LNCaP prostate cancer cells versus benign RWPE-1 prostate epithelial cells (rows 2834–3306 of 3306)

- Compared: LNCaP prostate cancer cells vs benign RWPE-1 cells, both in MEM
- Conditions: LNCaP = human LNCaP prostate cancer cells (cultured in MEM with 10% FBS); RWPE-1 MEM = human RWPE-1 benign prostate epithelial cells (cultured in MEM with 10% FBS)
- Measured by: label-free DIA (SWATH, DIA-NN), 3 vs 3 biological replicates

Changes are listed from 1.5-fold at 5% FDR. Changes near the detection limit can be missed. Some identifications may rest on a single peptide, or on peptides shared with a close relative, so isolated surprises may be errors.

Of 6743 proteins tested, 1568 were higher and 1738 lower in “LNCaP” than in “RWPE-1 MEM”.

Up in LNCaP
- SCML2 | 1.6x, 3/3 agree, q=0.02
- MTCL2 | 1.6x, 3/3 agree, q=0.007
- STRN3 | 1.6x, 3/3 agree, q=3e-06
- ATP2C1 | 1.6x, 3/3 agree, q=3e-05
- GPI | 1.6x, 3/3 agree, q=2e-06
- PSME4 | 1.6x, 3/3 agree, q=0.0001
- GALK2 | 1.6x, 3/3 agree, q=6e-05
- PRMT9 | 1.6x, 3/3 agree, q=0.01
- ULK3 | 1.6x, 3/3 agree, q=0.01
- SLC7A1 | 1.6x, 3/3 agree, q=2e-06
- MKRN2 | 1.6x, 3/3 agree, q=0.005
- KRT8 | 1.6x, 3/3 agree, q=2e-06
- MSRB2 | 1.6x, 3/3 agree, q=0.0002
- SLC16A1 | 1.6x, 3/3 agree, q=9e-06
- HAUS4 | 1.6x, 3/3 agree, q=0.006
- PLA2G15 | 1.6x, 3/3 agree, q=0.001
- CHSY1 | 1.6x, 3/3 agree, q=0.004
- PCBP2 | 1.6x, 3/3 agree, q=3e-06
- CCDC85C | 1.6x, 3/3 agree, q=0.008
- GLS | 1.6x, 3/3 agree, q=2e-06
- POLDIP3 | 1.6x, 3/3 agree, q=5e-06
- TOMM20 | 1.6x, 3/3 agree, q=3e-06
- LCMT2 | 1.6x, 3/3 agree, q=0.0008
- SBF1 | 1.6x, 3/3 agree, q=0.003
- DIPK2A | 1.6x, 3/3 agree, q=0.0004
- DOHH | 1.6x, 3/3 agree, q=4e-05
- AP1B1 | 1.6x, 3/3 agree, q=5e-06
- MIEN1 | 1.6x, 3/3 agree, q=0.0005
- NSUN2 | 1.6x, 3/3 agree, q=1e-06
- GSTK1 | 1.6x, 3/3 agree, q=5e-06
- EFS | 1.6x, 3/3 agree, q=0.001
- RB1 | 1.6x, 3/3 agree, q=0.01
- MRPS6 | 1.6x, 3/3 agree, q=5e-05
- ELMOD2 | 1.6x, 3/3 agree, q=3e-06
- MFSD5 | 1.6x, 3/3 agree, q=0.0005
- EXD2 | 1.6x, 3/3 agree, q=0.0001
- LRRC74B | 1.6x, 3/3 agree, q=0.001
- SEC23IP | 1.6x, 3/3 agree, q=2e-06
- ATP2B1 | 1.6x, 3/3 agree, q=3e-06
- HTT | 1.6x, 3/3 agree, q=0.005
- SUGP2 | 1.6x, 3/3 agree, q=1e-05
- GFM2 | 1.6x, 3/3 agree, q=1e-05
- RFT1 | 1.6x, 3/3 agree, q=0.0005
- NUDT3 | 1.6x, 3/3 agree, q=0.002
- ANKRD28 | 1.6x, 3/3 agree, q=9e-06
- PGK2 | 1.6x, 3/3 agree, q=0.01
- CLCN3 | 1.6x, 3/3 agree, q=6e-05
- GCFC2 | 1.6x, 3/3 agree, q=0.001
- PYGM | 1.6x, 3/3 agree, q=0.0004
- TVP23B | 1.6x, 3/3 agree, q=0.002
- TXNDC17 | 1.6x, 3/3 agree, q=2e-05
- MICAL3 | 1.6x, 3/3 agree, q=0.0008
- TBC1D20 | 1.6x, 3/3 agree, q=0.006
- HAUS3 | 1.6x, 3/3 agree, q=0.0005
- FNTA | 1.6x, 3/3 agree, q=9e-05
- POLR3A | 1.6x, 3/3 agree, q=1e-05
- CZIB | 1.6x, 3/3 agree, q=8e-05
- MTMR12 | 1.6x, 3/3 agree, q=0.01
- SSBP1 | 1.6x, 3/3 agree, q=2e-05
- GATAD1 | 1.6x, 3/3 agree, q=0.02
- NDUFS1 | 1.6x, 3/3 agree, q=2e-06
- DCAF11 | 1.6x, 3/3 agree, q=5e-05
- GGPS1 | 1.6x, 3/3 agree, q=5e-06
- UBQLN4 | 1.6x, 3/3 agree, q=9e-06
- MRPL20 | 1.6x, 3/3 agree, q=6e-06
- ATP6V0A2 | 1.6x, 3/3 agree, q=0.0002
- ENPP4 | 1.6x, 3/3 agree, q=0.002
- DNLZ | 1.6x, 3/3 agree, q=0.0002
- MAK16 | 1.6x, 3/3 agree, q=5e-05
- NDUFB1 | 1.6x, 3/3 agree, q=0.0005
- SYNJ2BP | 1.6x, 3/3 agree, q=6e-05
- MRPL21 | 1.6x, 3/3 agree, q=2e-06
- P4HB | 1.6x, 3/3 agree, q=2e-06
- IFT74 | 1.6x, 3/3 agree, q=0.0009
- ACO1 | 1.6x, 3/3 agree, q=5e-06
- MT-ATP8 | 1.6x, 3/3 agree, q=0.04
- MRPL43 | 1.6x, 3/3 agree, q=3e-06
- HDHD3 | 1.6x, 3/3 agree, q=6e-05
- ERCC6L | 1.6x, 3/3 agree, q=0.0002
- ZNF316 | 1.6x, 3/3 agree, q=0.03
- OVCA2 | 1.6x, 3/3 agree, q=0.0002
- RFK | 1.6x, 3/3 agree, q=0.0002
- BET1 | 1.6x, 3/3 agree, q=0.002
- EIF1B/EIF1 | 1.6x, 3/3 agree, q=0.003
- CLCN2 | 1.6x, 3/3 agree, q=0.005
- ANP32A | 1.6x, 3/3 agree, q=2e-06
- SH3GLB2 | 1.6x, 3/3 agree, q=4e-06
- NDUFA11 | 1.6x, 3/3 agree, q=0.0004
- NOMO1 | 1.6x, 3/3 agree, q=4e-06
- HSD17B10 | 1.6x, 3/3 agree, q=3e-06
- ATR | 1.6x, 3/3 agree, q=0.0006
- ATP6AP1 | 1.6x, 3/3 agree, q=7e-06
- MRPL47 | 1.6x, 3/3 agree, q=1e-05
- NUDT9 | 1.6x, 3/3 agree, q=8e-06
- TSPYL2 | 1.6x, 3/3 agree, q=0.03
- GOT2 | 1.6x, 3/3 agree, q=2e-06
- PPME1 | 1.6x, 3/3 agree, q=2e-06
- GFPT1 | 1.6x, 3/3 agree, q=2e-06
- MON2 | 1.6x, 3/3 agree, q=1e-05
- MRPL32 | 1.6x, 3/3 agree, q=0.007
- SNTB2 | 1.6x, 3/3 agree, q=2e-05
- TMEM87A | 1.6x, 3/3 agree, q=4e-06
- TEX264 | 1.6x, 3/3 agree, q=8e-05
- PFN1 | 1.6x, 3/3 agree, q=6e-06
- SLC31A1 | 1.6x, 3/3 agree, q=1e-05
- COG3 | 1.6x, 3/3 agree, q=1e-05
- ALDOC | 1.6x, 3/3 agree, q=2e-06
- Mgu | 1.6x, 3/3 agree, q=0.002
- POT1 | 1.6x, 3/3 agree, q=0.04
- EPB41L5 | 1.6x, 3/3 agree, q=0.0008
- TTC9C | 1.6x, 3/3 agree, q=0.0008
- PGAM5 | 1.6x, 3/3 agree, q=2e-06
- TACC1 | 1.6x, 3/3 agree, q=0.003
- NUF2 | 1.6x, 3/3 agree, q=0.04
- SRM | 1.6x, 3/3 agree, q=2e-06
- BTF3L4 | 1.6x, 3/3 agree, q=3e-05
- PAM16 | 1.6x, 3/3 agree, q=1e-05
- DDAH2 | 1.6x, 3/3 agree, q=0.0001
- FXN | 1.6x, 3/3 agree, q=0.0001
- SPC25 | 1.6x, 3/3 agree, q=0.02
- ADCK5 | 1.6x, 3/3 agree, q=0.02
- ZFYVE9 | 1.6x, 3/3 agree, q=0.02
- GMPPA | 1.6x, 3/3 agree, q=6e-06
- FANCI | 1.6x, 3/3 agree, q=0.003
- NDUFA2 | 1.6x, 3/3 agree, q=2e-05
- UBA5 | 1.6x, 3/3 agree, q=2e-05
- RHPN2 | 1.6x, 3/3 agree, q=5e-05
- CERS2 | 1.6x, 3/3 agree, q=1e-05
- PBRM1 | 1.6x, 3/3 agree, q=2e-05
- RMDN3 | 1.6x, 3/3 agree, q=1e-05
- REXO2 | 1.6x, 3/3 agree, q=3e-06
- QRICH1 | 1.6x, 3/3 agree, q=5e-05
- ERCC1 | 1.6x, 3/3 agree, q=0.001
- FAM3C | 1.6x, 3/3 agree, q=3e-05
- ERLEC1 | 1.6x, 3/3 agree, q=0.007
- PRUNE1 | 1.6x, 3/3 agree, q=0.0003
- SPPL2B | 1.6x, 3/3 agree, q=0.008
- NDUFAB1 | 1.6x, 3/3 agree, q=0.02
- PIGM | 1.6x, 3/3 agree, q=0.03
- NOMO3/NOMO2 | 1.6x, 3/3 agree, q=0.002
- TFB1M | 1.6x, 3/3 agree, q=1e-05
- MYL6B | 1.6x, 3/3 agree, q=0.005
- GXYLT1 | 1.6x, 3/3 agree, q=0.002
- ADD1 | 1.6x, 3/3 agree, q=6e-05
- ATP5F1B | 1.6x, 3/3 agree, q=3e-06
- SENP3 | 1.6x, 3/3 agree, q=0.0001
- PDHX | 1.6x, 3/3 agree, q=5e-06
- LSM1 | 1.6x, 3/3 agree, q=7e-05
- MAPK8 | 1.6x, 3/3 agree, q=0.002
- TMEM9 | 1.6x, 3/3 agree, q=0.006
- PTMS | 1.6x, 3/3 agree, q=8e-05
- TRMT1L | 1.6x, 3/3 agree, q=2e-05
- FOCAD | 1.6x, 3/3 agree, q=0.0001
- RPUSD3 | 1.6x, 3/3 agree, q=0.007
- ITFG1 | 1.6x, 3/3 agree, q=0.002
- TMED8 | 1.6x, 3/3 agree, q=0.0002
- THOP1 | 1.6x, 3/3 agree, q=6e-06
- SLIRP | 1.6x, 3/3 agree, q=4e-06
- RNASEH2C | 1.6x, 3/3 agree, q=2e-05
- COG1 | 1.6x, 3/3 agree, q=1e-05
- NPC2 | 1.6x, 3/3 agree, q=3e-06
- SCAP | 1.6x, 3/3 agree, q=0.02
- NDST1 | 1.6x, 3/3 agree, q=0.003
- HAUS6 | 1.6x, 3/3 agree, q=0.003
- NDUFB5 | 1.6x, 3/3 agree, q=0.001
- POLA1 | 1.6x, 3/3 agree, q=0.0003
- AKAP17A | 1.6x, 3/3 agree, q=0.0008
- RNASEH2A | 1.6x, 3/3 agree, q=2e-05
- FAM8A1 | 1.6x, 3/3 agree, q=0.02
- CHMP2A | 1.6x, 3/3 agree, q=2e-06
- YIPF1 | 1.6x, 3/3 agree, q=0.0006
- ILKAP | 1.6x, 3/3 agree, q=3e-05
- CC2D1B | 1.6x, 3/3 agree, q=0.02
- UBE2M | 1.6x, 3/3 agree, q=3e-06
- BCAP31 | 1.5x, 3/3 agree, q=3e-06
- SCARB2 | 1.5x, 3/3 agree, q=1e-05
- ARHGEF16 | 1.5x, 3/3 agree, q=4e-05
- AP1AR | 1.5x, 3/3 agree, q=0.02
- ALDH18A1 | 1.5x, 3/3 agree, q=3e-06
- RPL26L1 | 1.5x, 3/3 agree, q=0.0001
- UBE2S | 1.5x, 3/3 agree, q=0.002
- HPS3 | 1.5x, 3/3 agree, q=0.03
- COG6 | 1.5x, 3/3 agree, q=2e-05
- TARS3 | 1.5x, 3/3 agree, q=0.03
- AAAS | 1.5x, 3/3 agree, q=1e-05
- HYOU1 | 1.5x, 3/3 agree, q=3e-06
- RTCB | 1.5x, 3/3 agree, q=3e-06
- MRPL9 | 1.5x, 3/3 agree, q=3e-05
- BCAT2 | 1.5x, 3/3 agree, q=4e-06
- PPP3CC | 1.5x, 3/3 agree, q=0.006
- KIF13B | 1.5x, 3/3 agree, q=0.001
- ATP5F1A | 1.5x, 3/3 agree, q=3e-06
- XRCC6 | 1.5x, 3/3 agree, q=3e-06
- CUEDC2 | 1.5x, 3/3 agree, q=0.02
- WDR45B | 1.5x, 3/3 agree, q=0.005
- PRPSAP2 | 1.5x, 3/3 agree, q=2e-05
- TANC1 | 1.5x, 3/3 agree, q=5e-06
- STAU2 | 1.5x, 3/3 agree, q=0.005
- LUC7L2 | 1.5x, 3/3 agree, q=0.0006
- ADA | 1.5x, 3/3 agree, q=0.001
- CST3 | 1.5x, 3/3 agree, q=0.0009
- ZNF320 | 1.5x, 3/3 agree, q=0.0004
- MRPL15 | 1.5x, 3/3 agree, q=6e-06
- AUH | 1.5x, 3/3 agree, q=6e-06
- PAPSS1 | 1.5x, 3/3 agree, q=4e-06
- PPCDC | 1.5x, 3/3 agree, q=0.0009
- NPRL3 | 1.5x, 3/3 agree, q=0.005
- SGTB | 1.5x, 3/3 agree, q=0.0003
- MRPL50 | 1.5x, 3/3 agree, q=0.0001
- FADS1 | 1.5x, 3/3 agree, q=0.001
- TMED10 | 1.5x, 3/3 agree, q=5e-05
- RBFOX2 | 1.5x, 3/3 agree, q=0.0003
- GCA | 1.5x, 3/3 agree, q=3e-05
- FAM98B | 1.5x, 3/3 agree, q=4e-06
- DLAT | 1.5x, 3/3 agree, q=7e-06
- MRPS10 | 1.5x, 3/3 agree, q=7e-05
- CPSF7 | 1.5x, 3/3 agree, q=5e-06
- BTAF1 | 1.5x, 3/3 agree, q=3e-06
- EIF4EBP1 | 1.5x, 3/3 agree, q=0.002
- COA3 | 1.5x, 3/3 agree, q=7e-05
- GCN1 | 1.5x, 3/3 agree, q=4e-06
- HAUS8 | 1.5x, 3/3 agree, q=0.01
- RCN1 | 1.5x, 3/3 agree, q=3e-06
- NUDCD2 | 1.5x, 3/3 agree, q=1e-05
- NR2C2AP | 1.5x, 3/3 agree, q=0.0006
- SEPSECS | 1.5x, 3/3 agree, q=0.004
- WDR73 | 1.5x, 3/3 agree, q=0.0005
- SPG21 | 1.5x, 3/3 agree, q=0.0002
- ARL6 | 1.5x, 3/3 agree, q=0.05
- IFT25 | 1.5x, 3/3 agree, q=0.0001
- PEX26 | 1.5x, 3/3 agree, q=0.03
- CRYZL1 | 1.5x, 3/3 agree, q=0.002
- NDC1 | 1.5x, 3/3 agree, q=4e-05
- NME2 | 1.5x, 3/3 agree, q=4e-06
- MRPL44 | 1.5x, 3/3 agree, q=8e-06
- RHBDD2 | 1.5x, 3/3 agree, q=0.001
- ATP6V0C | 1.5x, 3/3 agree, q=0.0001
- DIP2A | 1.5x, 3/3 agree, q=0.004
- PINX1 | 1.5x, 3/3 agree, q=0.02
- CHMP7 | 1.5x, 3/3 agree, q=0.006
- OARD1 | 1.5x, 3/3 agree, q=8e-05
- AP1G1 | 1.5x, 3/3 agree, q=2e-05
- PHB2 | 1.5x, 3/3 agree, q=8e-06
- XRCC5 | 1.5x, 3/3 agree, q=6e-06
- NDUFA4 | 1.5x, 3/3 agree, q=0.0002
- MYH10 | 1.5x, 3/3 agree, q=6e-05
- RAB4A | 1.5x, 3/3 agree, q=7e-05
- NAXD | 1.5x, 3/3 agree, q=3e-05
- CEP131 | 1.5x, 3/3 agree, q=0.005
- MYL1/MYL3 | 1.5x, 3/3 agree, q=0.03
- SLC25A44 | 1.5x, 3/3 agree, q=0.003
- NDUFS5 | 1.5x, 3/3 agree, q=5e-05
- FKBP3 | 1.5x, 3/3 agree, q=6e-06

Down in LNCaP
- DERL2 | 1.6x, 3/3 agree, q=0.0004
- TFG | 1.6x, 3/3 agree, q=9e-05
- CRTC2 | 1.6x, 3/3 agree, q=0.004
- BPTF | 1.6x, 3/3 agree, q=0.009
- PIGS | 1.6x, 3/3 agree, q=2e-05
- HNRNPA3 | 1.6x, 3/3 agree, q=6e-06
- VTI1A | 1.6x, 3/3 agree, q=0.0004
- CHUK | 1.6x, 3/3 agree, q=0.0002
- SLC17A5 | 1.6x, 3/3 agree, q=0.0008
- SPCS1 | 1.6x, 3/3 agree, q=0.001
- FRMD8 | 1.6x, 3/3 agree, q=0.005
- COMMD4 | 1.6x, 3/3 agree, q=8e-05
- SIRT6 | 1.6x, 3/3 agree, q=0.02
- IL1RAP | 1.6x, 3/3 agree, q=0.003
- ORC2 | 1.6x, 3/3 agree, q=5e-05
- SLU7 | 1.6x, 3/3 agree, q=0.004
- PTER | 1.6x, 3/3 agree, q=0.0001
- TOR1B | 1.6x, 3/3 agree, q=9e-05
- KIFC1 | 1.6x, 2/2 agree, q=0.003
- YJU2 | 1.6x, 3/3 agree, q=0.0002
- ZMPSTE24 | 1.6x, 3/3 agree, q=7e-06
- MAP3K11 | 1.6x, 2/2 agree, q=0.003
- NPEPL1 | 1.6x, 3/3 agree, q=0.0002
- CHTOP | 1.6x, 3/3 agree, q=5e-06
- MPHOSPH10 | 1.6x, 3/3 agree, q=0.0003
- ASDURF | 1.6x, 3/3 agree, q=0.0005
- MAT2B | 1.6x, 3/3 agree, q=2e-05
- NCOA5 | 1.6x, 3/3 agree, q=8e-06
- PGM2L1 | 1.6x, 2/2 agree, q=0.03
- EIF1AD | 1.6x, 3/3 agree, q=0.0004
- PIGK | 1.6x, 3/3 agree, q=5e-05
- SARNP | 1.6x, 3/3 agree, q=2e-06
- FAM111B | 1.6x, 3/3 agree, q=0.03
- MT-CYB | 1.6x, 3/3 agree, q=0.001
- CEP250 | 1.6x, 2/2 agree, q=0.02
- SELENOF | 1.6x, 3/3 agree, q=0.006
- ARHGAP29 | 1.6x, 3/3 agree, q=0.02
- ALG5 | 1.6x, 3/3 agree, q=5e-06
- JPT2 | 1.6x, 3/3 agree, q=0.002
- POLG | 1.6x, 3/3 agree, q=0.0008
- GNL1 | 1.6x, 3/3 agree, q=7e-06
- PRRC2C | 1.6x, 3/3 agree, q=2e-05
- GEMIN5 | 1.6x, 3/3 agree, q=5e-06
- TAX1BP1 | 1.6x, 3/3 agree, q=8e-05
- FAF2 | 1.6x, 3/3 agree, q=2e-06
- DHX34 | 1.6x, 3/3 agree, q=0.02
- DHX8 | 1.6x, 3/3 agree, q=2e-05
- CWC15 | 1.6x, 3/3 agree, q=9e-06
- MDC1 | 1.6x, 3/3 agree, q=0.0001
- TBL1XR1 | 1.6x, 3/3 agree, q=3e-05
- SFXN3 | 1.6x, 3/3 agree, q=2e-06
- ACTR6 | 1.6x, 3/3 agree, q=0.02
- TASOR2 | 1.6x, 3/3 agree, q=0.01
- RRP36 | 1.6x, 3/3 agree, q=5e-05
- FIP1L1 | 1.6x, 3/3 agree, q=1e-05
- POC1B | 1.6x, 3/3 agree, q=0.001
- DOLK | 1.6x, 3/3 agree, q=0.04
- SURF2 | 1.6x, 3/3 agree, q=2e-05
- EXOC7 | 1.6x, 3/3 agree, q=7e-06
- ISG20L2 | 1.6x, 2/2 agree, q=0.02
- SRGAP1 | 1.6x, 2/2 agree, q=0.01
- SGPP1 | 1.6x, 3/3 agree, q=0.0005
- PSME1 | 1.6x, 3/3 agree, q=2e-06
- TMEM101 | 1.6x, 3/3 agree, q=0.008
- COMMD3 | 1.6x, 3/3 agree, q=5e-05
- SPAG9 | 1.6x, 3/3 agree, q=6e-06
- CAB39 | 1.6x, 3/3 agree, q=2e-06
- GATC | 1.6x, 3/3 agree, q=0.006
- CCDC186 | 1.6x, 3/3 agree, q=0.0004
- ABRACL | 1.6x, 3/3 agree, q=0.01
- CCDC137 | 1.6x, 3/3 agree, q=0.0003
- ATL3 | 1.6x, 3/3 agree, q=2e-06
- ZNF687 | 1.6x, 3/3 agree, q=0.002
- SAP30BP | 1.6x, 3/3 agree, q=0.0009
- ARPC2 | 1.6x, 3/3 agree, q=2e-06
- RAE1 | 1.6x, 3/3 agree, q=0.0001
- EXOC1 | 1.6x, 3/3 agree, q=1e-05
- MARF1 | 1.6x, 3/3 agree, q=0.005
- CLDND1 | 1.6x, 3/3 agree, q=8e-05
- MCMBP | 1.6x, 3/3 agree, q=3e-06
- CHD4 | 1.6x, 3/3 agree, q=1e-05
- HGS | 1.6x, 3/3 agree, q=6e-06
- OGA | 1.6x, 3/3 agree, q=5e-06
- SMC3 | 1.6x, 3/3 agree, q=2e-06
- DDX50 | 1.6x, 3/3 agree, q=3e-05
- PLEKHM2 | 1.6x, 2/2 agree, q=0.02
- CREB1 | 1.6x, 3/3 agree, q=0.01
- SMG7 | 1.6x, 3/3 agree, q=0.002
- PPIP5K1 | 1.6x, 3/3 agree, q=0.02
- RNGTT | 1.6x, 3/3 agree, q=0.001
- FAM210A | 1.6x, 3/3 agree, q=1e-05
- HADHB | 1.6x, 3/3 agree, q=2e-06
- VPS28 | 1.6x, 3/3 agree, q=6e-05
- NAA16 | 1.6x, 3/3 agree, q=3e-05
- SKP1 | 1.6x, 3/3 agree, q=6e-05
- KIF2C | 1.6x, 3/3 agree, q=0.0006
- MPHOSPH6 | 1.6x, 3/3 agree, q=4e-05
- TRAF7 | 1.6x, 2/2 agree, q=0.02
- DNAJB12 | 1.6x, 3/3 agree, q=7e-05
- PCNP | 1.6x, 3/3 agree, q=0.0001
- MARVELD2 | 1.6x, 3/3 agree, q=0.04
- CPSF4 | 1.6x, 3/3 agree, q=0.001
- SARG | 1.6x, 3/3 agree, q=2e-05
- PHAF1 | 1.6x, 3/3 agree, q=0.0003
- FUBP1 | 1.6x, 3/3 agree, q=2e-06
- BAIAP2 | 1.6x, 3/3 agree, q=3e-06
- PWP2 | 1.6x, 3/3 agree, q=1e-05
- DCTN4 | 1.6x, 3/3 agree, q=2e-05
- PFDN1 | 1.6x, 3/3 agree, q=0.04
- ARPC5L | 1.6x, 3/3 agree, q=7e-06
- RAVER1 | 1.6x, 3/3 agree, q=1e-05
- MICOS13 | 1.6x, 3/3 agree, q=3e-05
- AP4S1 | 1.6x, 3/3 agree, q=0.03
- ATL2 | 1.6x, 3/3 agree, q=0.0005
- FAT1 | 1.6x, 3/3 agree, q=0.001
- TELO2 | 1.6x, 3/3 agree, q=3e-05
- ZSWIM8 | 1.6x, 3/3 agree, q=0.0008
- STAM | 1.6x, 3/3 agree, q=5e-05
- SLC9A7 | 1.6x, 3/3 agree, q=0.01
- DDX51 | 1.6x, 3/3 agree, q=5e-05
- MOCS3 | 1.6x, 3/3 agree, q=0.0001
- ANKEF1 | 1.6x, 2/2 agree, q=0.004
- ZNF148 | 1.6x, 3/3 agree, q=0.001
- ERG28 | 1.5x, 3/3 agree, q=9e-05
- COX7A2 | 1.5x, 3/3 agree, q=0.001
- PPP4R1 | 1.5x, 3/3 agree, q=0.0002
- MMADHC | 1.5x, 3/3 agree, q=0.03
- LEMD3 | 1.5x, 3/3 agree, q=4e-05
- LIG4 | 1.5x, 3/3 agree, q=0.0001
- NAA35 | 1.5x, 3/3 agree, q=3e-05
- PPP2R5C | 1.5x, 3/3 agree, q=0.0002
- ARHGAP35 | 1.5x, 3/3 agree, q=0.0001
- PRRC2A | 1.5x, 3/3 agree, q=2e-05
- FAM169A | 1.5x, 3/3 agree, q=0.0002
- DDX5 | 1.5x, 3/3 agree, q=3e-06
- MED25 | 1.5x, 3/3 agree, q=0.003
- SNRPC | 1.5x, 3/3 agree, q=0.0008
- RIPK1 | 1.5x, 3/3 agree, q=0.0003
- MAFG | 1.5x, 3/3 agree, q=0.02
- CUL3 | 1.5x, 3/3 agree, q=3e-06
- CHMP1B | 1.5x, 3/3 agree, q=3e-06
- PIGU | 1.5x, 3/3 agree, q=0.0004
- PIK3C3 | 1.5x, 3/3 agree, q=0.0001
- TARBP2 | 1.5x, 3/3 agree, q=0.003
- USP25 | 1.5x, 3/3 agree, q=0.01
- TYK2 | 1.5x, 3/3 agree, q=0.01
- THOC3 | 1.5x, 3/3 agree, q=1e-05
- VRK1 | 1.5x, 3/3 agree, q=2e-05
- POLR1G | 1.5x, 3/3 agree, q=9e-05
- EIF2S1 | 1.5x, 3/3 agree, q=3e-06
- ANAPC2 | 1.5x, 3/3 agree, q=0.0003
- EXOC4 | 1.5x, 3/3 agree, q=1e-05
- DYNLRB1 | 1.5x, 3/3 agree, q=4e-05
- SPECC1 | 1.5x, 3/3 agree, q=0.0008
- SLC25A12 | 1.5x, 3/3 agree, q=3e-06
- LRRC14 | 1.5x, 3/3 agree, q=0.002
- ATG5 | 1.5x, 3/3 agree, q=0.0009
- MARCHF5 | 1.5x, 3/3 agree, q=4e-05
- TP53I11 | 1.5x, 3/3 agree, q=8e-05
- ZMAT2 | 1.5x, 3/3 agree, q=0.001
- HDGF | 1.5x, 3/3 agree, q=9e-05
- EBNA1BP2 | 1.5x, 3/3 agree, q=2e-05
- LEMD2 | 1.5x, 3/3 agree, q=2e-05
- CDK11B | 1.5x, 3/3 agree, q=1e-05
- TRMT10C | 1.5x, 3/3 agree, q=5e-06
- TRIM56 | 1.5x, 3/3 agree, q=0.0002
- SLC27A4 | 1.5x, 3/3 agree, q=4e-05
- TASOR | 1.5x, 3/3 agree, q=0.001
- RACGAP1 | 1.5x, 3/3 agree, q=0.005
- NCK1 | 1.5x, 3/3 agree, q=1e-05
- ZCCHC4 | 1.5x, 3/3 agree, q=0.03
- YTHDF1 | 1.5x, 3/3 agree, q=0.002
- WASHC5 | 1.5x, 3/3 agree, q=8e-06
- PEPD | 1.5x, 3/3 agree, q=1e-05
- SYMPK | 1.5x, 3/3 agree, q=3e-05
- KPNA6 | 1.5x, 3/3 agree, q=1e-05
- ZMYND8 | 1.5x, 3/3 agree, q=6e-05
- TMEM259 | 1.5x, 2/2 agree, q=0.02
- TMEM68 | 1.5x, 3/3 agree, q=0.0005
- EEF1A1P5 | 1.5x, 3/3 agree, q=5e-05
- PIP5K1A | 1.5x, 3/3 agree, q=0.0002
- CTSA | 1.5x, 3/3 agree, q=0.0001
- TFIP11 | 1.5x, 3/3 agree, q=2e-05
- SLC9A6 | 1.5x, 3/3 agree, q=0.001
- DSTN | 1.5x, 3/3 agree, q=0.0001
- BLTP2 | 1.5x, 3/3 agree, q=0.0008
- PRPF18 | 1.5x, 3/3 agree, q=0.0008
- ARFGAP1 | 1.5x, 3/3 agree, q=2e-05
- CTTN | 1.5x, 3/3 agree, q=6e-06
- SENP1 | 1.5x, 3/3 agree, q=0.02
- ARPC4 | 1.5x, 3/3 agree, q=9e-06
- HEATR1 | 1.5x, 3/3 agree, q=2e-05
- BCL10 | 1.5x, 3/3 agree, q=0.002
- KRTCAP2 | 1.5x, 3/3 agree, q=0.001
- PARP2 | 1.5x, 3/3 agree, q=0.002
- LBR | 1.5x, 3/3 agree, q=1e-05
- EEF1B2 | 1.5x, 3/3 agree, q=4e-06
- PFDN5 | 1.5x, 3/3 agree, q=0.008
- RAB1A | 1.5x, 3/3 agree, q=0.008
- TYW5 | 1.5x, 3/3 agree, q=0.002
- ACTR10 | 1.5x, 3/3 agree, q=4e-05
- NCBP1 | 1.5x, 3/3 agree, q=3e-05
- MVK | 1.5x, 3/3 agree, q=1e-05
- DRAP1 | 1.5x, 3/3 agree, q=0.0001
- CLNS1A | 1.5x, 3/3 agree, q=6e-05
- ORMDL2 | 1.5x, 3/3 agree, q=0.0009
- NUP153 | 1.5x, 3/3 agree, q=9e-06
- PPP5C | 1.5x, 3/3 agree, q=4e-06
- PYGO2 | 1.5x, 3/3 agree, q=0.05
- MYO19 | 1.5x, 3/3 agree, q=6e-05
- ACTR3 | 1.5x, 3/3 agree, q=5e-06
- GLG1 | 1.5x, 3/3 agree, q=9e-06
- SLC29A1 | 1.5x, 3/3 agree, q=0.002
- GOT1 | 1.5x, 3/3 agree, q=4e-06
- REEP3 | 1.5x, 3/3 agree, q=3e-05
- C11orf52 | 1.5x, 3/3 agree, q=0.009
- CDK5RAP1 | 1.5x, 3/3 agree, q=0.0009
- ACYP2 | 1.5x, 3/3 agree, q=0.0001
- CDK7 | 1.5x, 3/3 agree, q=0.0003
- WDTC1 | 1.5x, 3/3 agree, q=0.004